Gallus gallus KANK4 – KN motif and ankyrin repeat domains 4

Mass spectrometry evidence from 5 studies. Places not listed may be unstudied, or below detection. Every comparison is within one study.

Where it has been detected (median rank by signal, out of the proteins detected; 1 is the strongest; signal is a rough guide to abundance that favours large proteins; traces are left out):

brain | #770 of 6300 (1 study)
bursa of Fabricius (Gallus gallus with Reticuloendotheliosis virus) | #2100 of 5600 (1 study)
liver | #3100 of 5300 (1 study)
chondrogenic micromass culture | #3300 of 5900 (1 study)

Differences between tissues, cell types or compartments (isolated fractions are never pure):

migrasomes (collagen) vs cell body [Gallus gallus embryo cells]: 1.7-fold higher (n=3)